**PA14_67860 – Putative ABC-type amino acid transporter, Pseudomonas aeruginosa**

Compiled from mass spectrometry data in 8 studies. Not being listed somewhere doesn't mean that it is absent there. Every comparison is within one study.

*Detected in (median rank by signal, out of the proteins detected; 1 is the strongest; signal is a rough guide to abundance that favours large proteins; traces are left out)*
* cultured cells [#1000 of 2400 (6 studies, 430 to 1700)]

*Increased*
* Pseudomonas aeruginosa UCBPP-PA14 cells in MOPS minimal medium | nutrient-replete growth vs 48 h nitrogen starvation | 20× (n=4)
* Pseudomonas aeruginosa PA14 liquid cultures | 3 h vs 1 h of growth | 2.1× (n=4)

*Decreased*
* Pseudomonas aeruginosa UCBPP-PA14 cells in MOPS minimal medium | 24 h carbon starvation (after nitrogen starvation) vs 48 h nitrogen starvation | 2.3× (n=4)